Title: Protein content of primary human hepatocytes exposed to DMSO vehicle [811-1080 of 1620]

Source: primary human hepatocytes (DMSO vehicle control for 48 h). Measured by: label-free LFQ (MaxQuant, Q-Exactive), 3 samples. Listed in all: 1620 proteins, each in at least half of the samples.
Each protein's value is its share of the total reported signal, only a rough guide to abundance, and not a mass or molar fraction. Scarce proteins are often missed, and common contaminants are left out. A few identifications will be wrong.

NDUFV2 – NADH dehydrogenase [ubiquinone] flavoprotein 2, mitochondrial [0.017%]
HSD17B11 – Estradiol 17-beta-dehydrogenase 11 [0.017%]
DPYSL2 – Dihydropyrimidinase-related protein 2 [0.017%]
OGDH – 2-oxoglutarate dehydrogenase complex component E1 [0.017%]
NUCB1 – Nucleobindin-1 [0.017%]
GCLM – Glutamate--cysteine ligase regulatory subunit [0.017%]
ARPC3 – Actin-related protein 2/3 complex subunit 3 [0.017%]
XRCC6 – X-ray repair cross-complementing protein 6 [0.017%]
NDUFB4 – NADH dehydrogenase [ubiquinone] 1 beta subcomplex subunit 4 [0.017%]
DARS1 – Aspartate--tRNA ligase, cytoplasmic [0.017%]
NACA – Nascent polypeptide-associated complex subunit alpha, muscle-specific form [0.017%]
EIF2S1 – Eukaryotic translation initiation factor 2 subunit 1 [0.017%]
GLYCTK – Glycerate kinase [0.017%]
TXN2 – Thioredoxin, mitochondrial [0.017%]
NDRG1 – Protein NDRG1 [0.017%]
RAB10 – Ras-related protein Rab-10 [0.017%]
GYS2 – Glycogen [starch] synthase, liver [0.017%]
DHCR7 – 7-dehydrocholesterol reductase [0.016%]
EIF2S2 – Eukaryotic translation initiation factor 2 subunit 2 [0.016%]
PDZK1/PDZK1P1 – Na(+)/H(+) exchange regulatory cofactor NHE-RF3 [0.016%]
CDA – Cytidine deaminase [0.016%]
SLC25A15 – Mitochondrial ornithine transporter 1 [0.016%]
PGM3 – Phosphoacetylglucosamine mutase [0.016%]
NDUFB8 – NADH dehydrogenase [ubiquinone] 1 beta subcomplex subunit 8, mitochondrial [0.016%]
PSMD2 – 26S proteasome non-ATPase regulatory subunit 2 [0.016%]
SEC61A1 – Protein transport protein Sec61 subunit alpha isoform 1 [0.016%]
RPS27/RPS27L – Small ribosomal subunit protein eS27 [0.016%]
NUTF2 – Nuclear transport factor 2 [0.016%]
ACTR1A – Alpha-centractin [0.016%]
MLEC – Malectin [0.016%]
PSMC2 – 26S proteasome regulatory subunit 7 [0.016%]
RAB2A/RAB2B – Ras-related protein Rab-2A [0.016%]
RDX – Radixin [0.016%]
DNAJA1 – DnaJ homolog subfamily A member 1 [0.016%]
ACTN1 – Alpha-actinin-1 [0.016%]
AK1 – Adenylate kinase isoenzyme 1 [0.016%]
GALNT2 – Polypeptide N-acetylgalactosaminyltransferase 2 [0.016%]
MYO1B – Unconventional myosin-Ib [0.016%]
PSMD1 – 26S proteasome non-ATPase regulatory subunit 1 [0.016%]
CAPN1 – Calpain-1 catalytic subunit [0.016%]
TTC36 – Tetratricopeptide repeat protein 36 [0.016%]
RAB21 – Ras-related protein Rab-21 [0.016%]
RBKS – Ribokinase [0.016%]
CYP27A1 – Sterol 26-hydroxylase, mitochondrial [0.016%]
TM9SF3 – Transmembrane 9 superfamily member 3 [0.016%]
COPG1 – Coatomer subunit gamma-1 [0.016%]
DHRS7 – Dehydrogenase/reductase SDR family member 7 [0.016%]
USP5 – Ubiquitin carboxyl-terminal hydrolase 5 [0.016%]
LSS – Lanosterol synthase [0.016%]
GCLC – Glutamate--cysteine ligase catalytic subunit [0.016%]
SEC31A – Protein transport protein Sec31A [0.015%]
CPOX – Oxygen-dependent coproporphyrinogen-III oxidase, mitochondrial [0.015%]
GSS – Glutathione synthetase [0.015%]
LTA4H – Leukotriene A-4 hydrolase [0.015%]
PDCD6IP – Programmed cell death 6-interacting protein [0.015%]
MAP4 – Microtubule-associated protein 4 [0.015%]
SERPINA1 – Alpha-1-antitrypsin [0.015%]
PRKAR1A – cAMP-dependent protein kinase type I-alpha regulatory subunit [0.015%]
SCRN2 – Secernin-2 [0.015%]
PLIN2 – Perilipin-2 [0.015%]
MACROD1 – ADP-ribose glycohydrolase MACROD1 [0.015%]
UGGT1 – UDP-glucose:glycoprotein glucosyltransferase 1 [0.015%]
REEP5 – Receptor expression-enhancing protein 5 [0.015%]
ZYX – Zyxin [0.015%]
ECHDC1 – Ethylmalonyl-CoA decarboxylase [0.015%]
HSD3B7 – 3 beta-hydroxysteroid dehydrogenase type 7 [0.015%]
ADSS1 – Adenylosuccinate synthetase isozyme 1 [0.015%]
HNRNPH1 – Heterogeneous nuclear ribonucleoprotein H [0.015%]
NUDC – Nuclear migration protein nudC [0.015%]
SEPHS2 – Selenide, water dikinase 2 [0.015%]
PGLS – 6-phosphogluconolactonase [0.015%]
SMS – Spermine synthase [0.015%]
TMED2 – Transmembrane emp24 domain-containing protein 2 [0.015%]
NANS – N-acetylneuraminate-9-phosphate synthase [0.015%]
MAT2B – Methionine adenosyltransferase 2 subunit beta [0.015%]
EBP – 3-beta-hydroxysteroid-Delta(8),Delta(7)-isomerase [0.015%]
SYNJ2BP – Synaptojanin-2-binding protein [0.015%]
MMAB – Corrinoid adenosyltransferase MMAB [0.015%]
COX6A1 – Cytochrome c oxidase subunit 6A1, mitochondrial [0.015%]
EHD1 – EH domain-containing protein 1 [0.015%]
IARS2 – Isoleucine--tRNA ligase, mitochondrial [0.015%]
CYP4F3 – Cytochrome P450 4F3 [0.015%]
PSMC1 – 26S proteasome regulatory subunit 4 [0.015%]
RTCB – RNA-splicing ligase RtcB homolog [0.015%]
SEC61B – Protein transport protein Sec61 subunit beta [0.014%]
SLC37A4 – Glucose-6-phosphate exchanger SLC37A4 [0.014%]
EPS8L2 – Epidermal growth factor receptor kinase substrate 8-like protein 2 [0.014%]
TRAP1 – Heat shock protein 75 kDa, mitochondrial [0.014%]
DNAJA2 – DnaJ homolog subfamily A member 2 [0.014%]
EZR – Ezrin [0.014%]
TMED4 – Transmembrane emp24 domain-containing protein 4 [0.014%]
ARPC1B – Actin-related protein 2/3 complex subunit 1B [0.014%]
EIF3A – Eukaryotic translation initiation factor 3 subunit A [0.014%]
PSMD14 – 26S proteasome non-ATPase regulatory subunit 14 [0.014%]
RAB7A – Ras-related protein Rab-7a [0.014%]
PKM – Pyruvate kinase PKM [0.014%]
SYNCRIP – Heterogeneous nuclear ribonucleoprotein Q [0.014%]
STARD10 – START domain-containing protein 10 [0.014%]
SSR1 – Translocon-associated protein subunit alpha [0.014%]
RBP5 – Retinol-binding protein 5 [0.014%]
PTGES2 – Prostaglandin E synthase 2 [0.014%]
PDHA1 – Pyruvate dehydrogenase E1 component subunit alpha, somatic form, mitochondrial [0.014%]
USO1 – General vesicular transport factor p115 [0.014%]
ATP1B1 – Sodium/potassium-transporting ATPase subunit beta-1 [0.014%]
ACSM5 – Acyl-coenzyme A synthetase ACSM5, mitochondrial [0.014%]
RARS1 – Arginine--tRNA ligase, cytoplasmic [0.014%]
RPS28 – Small ribosomal subunit protein eS28 [0.014%]
OLA1 – Obg-like ATPase 1 [0.014%]
BCKDK – Branched-chain alpha-ketoacid dehydrogenase kinase [0.014%]
FECH – Ferrochelatase, mitochondrial [0.014%]
RPL38 – Large ribosomal subunit protein eL38 [0.014%]
NDUFA9 – NADH dehydrogenase [ubiquinone] 1 alpha subcomplex subunit 9, mitochondrial [0.014%]
COASY – Bifunctional coenzyme A synthase [0.014%]
THEM6 – Protein THEM6 [0.014%]
COPE – Coatomer subunit epsilon [0.014%]
VKORC1 – Vitamin K epoxide reductase complex subunit 1 [0.014%]
CYCS – Cytochrome c [0.014%]
PHYH – Phytanoyl-CoA dioxygenase, peroxisomal [0.014%]
CDC37 – Hsp90 co-chaperone Cdc37 [0.014%]
LYPLA2 – Acyl-protein thioesterase 2 [0.014%]
BCKDHA – 2-oxoisovalerate dehydrogenase subunit alpha, mitochondrial [0.013%]
ELOC – Elongin-C [0.013%]
ATP6V1A – V-type proton ATPase catalytic subunit A [0.013%]
STBD1 – Starch-binding domain-containing protein 1 [0.013%]
NDUFS5 – NADH dehydrogenase [ubiquinone] iron-sulfur protein 5 [0.013%]
C3 – Complement C3 [0.013%]
NDUFC2/NDUFC2-KCTD14 – NADH dehydrogenase [ubiquinone] 1 subunit C2 [0.013%]
NARS1 – Asparagine--tRNA ligase, cytoplasmic [0.013%]
BBOX1 – Gamma-butyrobetaine dioxygenase [0.013%]
VIL1 – Villin-1 [0.013%]
NDUFA10 – NADH dehydrogenase [ubiquinone] 1 alpha subcomplex subunit 10, mitochondrial [0.013%]
PSMD12 – 26S proteasome non-ATPase regulatory subunit 12 [0.013%]
HOGA1 – 4-hydroxy-2-oxoglutarate aldolase, mitochondrial [0.013%]
PYGB – Glycogen phosphorylase, brain form [0.013%]
GLRX3 – Glutaredoxin-3 [0.013%]
GARS1 – Glycine--tRNA ligase [0.013%]
PLPBP – Pyridoxal phosphate homeostasis protein [0.013%]
NDUFS6 – NADH dehydrogenase [ubiquinone] iron-sulfur protein 6, mitochondrial [0.013%]
MLYCD – Malonyl-CoA decarboxylase, mitochondrial [0.013%]
EIF4G1 – Eukaryotic translation initiation factor 4 gamma 1 [0.013%]
TLN1 – Talin-1 [0.013%]
ILVBL – 2-hydroxyacyl-CoA lyase 2 [0.013%]
CYP1A2 – Cytochrome P450 1A2 [0.013%]
HSPA4 – Heat shock 70 kDa protein 4 [0.013%]
SEC13 – Protein SEC13 homolog [0.013%]
FKBP3 – Peptidyl-prolyl cis-trans isomerase FKBP3 [0.013%]
CPT1A – Carnitine O-palmitoyltransferase 1, liver isoform [0.013%]
ANPEP – Aminopeptidase N [0.013%]
RNPEP – Aminopeptidase B [0.013%]
AADAT – Kynurenine/alpha-aminoadipate aminotransferase, mitochondrial [0.013%]
HSD17B2 – 17-beta-hydroxysteroid dehydrogenase type 2 [0.013%]
CCS – Copper chaperone for superoxide dismutase [0.013%]
EIF3C/EIF3CL – Eukaryotic translation initiation factor 3 subunit C [0.013%]
BSG – Basigin [0.013%]
TXNL1 – Thioredoxin-like protein 1 [0.013%]
VARS1 – Valine--tRNA ligase [0.013%]
CAND1 – Cullin-associated NEDD8-dissociated protein 1 [0.013%]
ARL8A – ADP-ribosylation factor-like protein 8A [0.013%]
SRPRB – Signal recognition particle receptor subunit beta [0.013%]
TRIM28 – Transcription intermediary factor 1-beta [0.013%]
KARS1 – Lysine--tRNA ligase [0.013%]
VAPA – Vesicle-associated membrane protein-associated protein A [0.013%]
GBP1 – Guanylate-binding protein 1 [0.012%]
SEPTIN2 – Septin-2 [0.012%]
ARCN1 – Coatomer subunit delta [0.012%]
SSB – Lupus La protein [0.012%]
QARS1 – Glutamine--tRNA ligase [0.012%]
TARS1 – Threonine--tRNA ligase 1, cytoplasmic [0.012%]
S100A16 – Protein S100-A16 [0.012%]
SKP1 – S-phase kinase-associated protein 1 [0.012%]
AARS1 – Alanine--tRNA ligase, cytoplasmic [0.012%]
PDIA5 – Protein disulfide-isomerase A5 [0.012%]
GART – Trifunctional purine biosynthetic protein adenosine-3 [0.012%]
APOC1 – Apolipoprotein C-I [0.012%]
ERO1A – ERO1-like protein alpha [0.012%]
MYO1C – Unconventional myosin-Ic [0.012%]
HNRNPF – Heterogeneous nuclear ribonucleoprotein F [0.012%]
PSMB8 – Proteasome subunit beta type-8 [0.012%]
PMPCA – Mitochondrial-processing peptidase subunit alpha [0.012%]
ANP32B – Acidic leucine-rich nuclear phosphoprotein 32 family member B [0.012%]
EPRS1 – Bifunctional glutamate/proline--tRNA ligase [0.012%]
UFM1 – Ubiquitin-fold modifier 1 [0.012%]
FGG – Fibrinogen gamma chain [0.012%]
YARS1 – Tyrosine--tRNA ligase, cytoplasmic [0.012%]
GRPEL1 – GrpE protein homolog 1, mitochondrial [0.012%]
MPI – Mannose-6-phosphate isomerase [0.012%]
NQO2 – Ribosyldihydronicotinamide dehydrogenase [quinone] [0.012%]
CYP2C19 – Cytochrome P450 2C19 [0.012%]
PSMD3 – 26S proteasome non-ATPase regulatory subunit 3 [0.012%]
DLAT – Dihydrolipoyllysine-residue acetyltransferase component of pyruvate dehydrogenase complex, mitochondrial [0.012%]
PRPSAP1 – Phosphoribosyl pyrophosphate synthase-associated protein 1 [0.012%]
NDUFS3 – NADH dehydrogenase [ubiquinone] iron-sulfur protein 3, mitochondrial [0.012%]
VAPB – Vesicle-associated membrane protein-associated protein B/C [0.012%]
PSMD13 – 26S proteasome non-ATPase regulatory subunit 13 [0.012%]
SLC25A4 – ADP/ATP translocase 1 [0.012%]
CAPZA2 – F-actin-capping protein subunit alpha-2 [0.012%]
PLS1 – Plastin-1 [0.012%]
ACP1 – Low molecular weight phosphotyrosine protein phosphatase [0.012%]
ITGAV – Integrin alpha-V [0.012%]
SCARB1 – Scavenger receptor class B member 1 [0.012%]
NSFL1C – NSFL1 cofactor p47 [0.012%]
GPX4 – Phospholipid hydroperoxide glutathione peroxidase GPX4 [0.012%]
SCLY – Selenocysteine lyase [0.012%]
OPLAH – 5-oxoprolinase [0.012%]
SBDS – Ribosome maturation protein SBDS [0.012%]
MCTS1 – Malignant T-cell-amplified sequence 1 [0.012%]
GSPT1/GSPT2 – Eukaryotic peptide chain release factor GTP-binding subunit ERF3A [0.012%]
FIS1 – Mitochondrial fission 1 protein [0.012%]
COPB2 – Coatomer subunit beta' [0.012%]
CDV3 – Protein CDV3 homolog [0.012%]
VCL – Vinculin [0.012%]
LRPPRC – Leucine-rich PPR motif-containing protein, mitochondrial [0.012%]
AP2M1 – AP-2 complex subunit mu [0.012%]
RDH11 – Retinol dehydrogenase 11 [0.011%]
FKBP1A – Peptidyl-prolyl cis-trans isomerase FKBP1A [0.011%]
ACSM3 – Acyl-coenzyme A synthetase ACSM3, mitochondrial [0.011%]
PPP2CB/PPP2CA – Serine/threonine-protein phosphatase 2A catalytic subunit beta isoform [0.011%]
DYNC1H1 – Cytoplasmic dynein 1 heavy chain 1 [0.011%]
DNAJB11 – DnaJ homolog subfamily B member 11 [0.011%]
AKR1B10/AKR1B15 – Aldo-keto reductase family 1 member B10 [0.011%]
PPP1CC/PPP1CA/PPP1CB – Serine/threonine-protein phosphatase PP1-gamma catalytic subunit [0.011%]
H3-3A/H3C15/H3-4/… – Histone H3.3 [0.011%]
ILK – Scaffold protein ILK [0.011%]
SNX3 – Sorting nexin-3 [0.011%]
SRP9 – Signal recognition particle 9 kDa protein [0.011%]
H4C1 – Histone H4 [0.011%]
A1CF – APOBEC1 complementation factor [0.011%]
SUB1 – Activated RNA polymerase II transcriptional coactivator p15 [0.011%]
SULT1B1 – Sulfotransferase 1B1 [0.011%]
SIGMAR1 – Sigma non-opioid intracellular receptor 1 [0.011%]
MAP2K1/MAP2K2 – Dual specificity mitogen-activated protein kinase kinase 1 [0.011%]
FERMT2 – Fermitin family homolog 2 [0.011%]
RAD23B – UV excision repair protein RAD23 homolog B [0.011%]
CYFIP2/CYFIP1 – Cytoplasmic FMR1-interacting protein 2 [0.011%]
EIF3B – Eukaryotic translation initiation factor 3 subunit B [0.011%]
MICOS10 – MICOS complex subunit MIC10 [0.011%]
ESYT1 – Extended synaptotagmin-1 [0.011%]
APOH – Beta-2-glycoprotein 1 [0.011%]
ME1 – NADP-dependent malic enzyme [0.011%]
EIF3F – Eukaryotic translation initiation factor 3 subunit F [0.011%]
NDUFS7 – NADH dehydrogenase [ubiquinone] iron-sulfur protein 7, mitochondrial [0.011%]
CYB5R1 – NADH-cytochrome b5 reductase 1 [0.011%]
ARF5 – ADP-ribosylation factor 5 [0.011%]
SRP68 – Signal recognition particle subunit SRP68 [0.011%]
ABCE1 – ATP-binding cassette sub-family E member 1 [0.011%]
PMPCB – Mitochondrial-processing peptidase subunit beta [0.011%]
FDXR – NADPH:adrenodoxin oxidoreductase, mitochondrial [0.011%]
ACOT9 – Acyl-coenzyme A thioesterase 9, mitochondrial [0.011%]
CRYM – Ketimine reductase mu-crystallin [0.011%]
ARPC4 – Actin-related protein 2/3 complex subunit 4 [0.011%]
SEC24C – Protein transport protein Sec24C [0.011%]
PDCD6 – Programmed cell death protein 6 [0.011%]
KHSRP – Far upstream element-binding protein 2 [0.011%]
UQCR11 – Cytochrome b-c1 complex subunit 10 [0.011%]
UROD – Uroporphyrinogen decarboxylase [0.011%]
CNN2 – Calponin-2 [0.011%]
PRPSAP2 – Phosphoribosyl pyrophosphate synthase-associated protein 2 [0.011%]
HIGD2A – HIG1 domain family member 2A, mitochondrial [0.011%]
KMO – Kynurenine 3-monooxygenase [0.011%]
OCIAD1 – OCIA domain-containing protein 1 [0.011%]
DDX19A/DDX19B – ATP-dependent RNA helicase DDX19A [0.011%]
UCHL3 – Ubiquitin carboxyl-terminal hydrolase isozyme L3 [0.01%]
HNRNPU – Heterogeneous nuclear ribonucleoprotein U [0.01%]
FKBP5 – Peptidyl-prolyl cis-trans isomerase FKBP5 [0.01%]
USP14 – Ubiquitin carboxyl-terminal hydrolase 14 [0.01%]
ATP6V1B2 – V-type proton ATPase subunit B, brain isoform [0.01%]
ARSL – Arylsulfatase L [0.01%]
CORO1B – Coronin-1B [0.01%]
SEPTIN7 – Septin-7 [0.01%]
MANF – Mesencephalic astrocyte-derived neurotrophic factor [0.01%]